== Small molecules in human blood plasma after methanol protein precipitation ==

Plasma from healthy adult men and women was mixed with three volumes of methanol to precipitate proteins. The metabolite-containing supernatant was dried and redissolved in acidified water, then separated by reversed-phase liquid chromatography and measured by positive-mode electrospray mass spectrometry. Compounds were annotated by matching mass, isotope pattern and fragment spectra to a human metabolome database.

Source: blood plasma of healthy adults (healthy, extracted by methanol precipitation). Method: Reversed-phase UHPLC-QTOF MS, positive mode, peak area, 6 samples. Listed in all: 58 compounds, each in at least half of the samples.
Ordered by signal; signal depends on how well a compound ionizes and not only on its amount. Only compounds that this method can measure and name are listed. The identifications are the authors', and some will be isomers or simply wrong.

Caffeine; Phenylalanine; Tryptophan; Theophylline; Uric acid; Theobromine; Acetylcarnitine; Carnitine; Leucine; N-Acetylalanine; CAR 5:0; Valine; 2-Oxoisovaleric acid; 5-Hydroxyindoleacetic acid; Kynurenine; Creatinine.
Proline; Glycodeoxycholic acid; Nicotine; Pyroglutamic acid; Sphinganine; Indolelactic acid; Methionine; Pipecolic acid; Acetaminophen; 4-Hydroxy-3-methylbenzoic acid; Linoleic acid; Glutamine; Benzamide; 2-Hydroxy-3-methylbutyric acid; Lysine; Succinylacetone.
Glycerol; 5-Methoxytryptophol; Guaifenesin; Aspartic acid; Kynurenic acid; 2-Aminooctanoic acid; DOPA; Thymine; Indole-3-carboxylic acid; Indole-3-carbinol; Ethanolamine; Quinaldic acid; 3-Hydroxy-4-methoxycinnamic acid; 5'-Methylthioadenosine; Isoferulic acid; N-Acetylphenylalanine.
3,4-Dihydroxyphenylglycol; 4-Methylcatechol; Nicotinuric acid; Uridine; 1,3-Dimethyluric acid; Picolinic acid; 3-Methoxytyramine; Anthranilic acid; 2-Oxohexanoic acid; 3,4,5-Trimethoxycinnamic acid.

Essential amino acids such as phenylalanine, tryptophan, leucine and valine rank near the top, along with carnitine and acetylcarnitine, which fits circulating plasma. Caffeine and its breakdown products theophylline, theobromine and 1,3-dimethyluric acid stand out, as do nicotine, acetaminophen and guaifenesin; these reflect what the donors consumed or took rather than endogenous metabolism. Peak areas depend strongly on how well each compound ionizes, so differences in rank between compounds are not differences in concentration.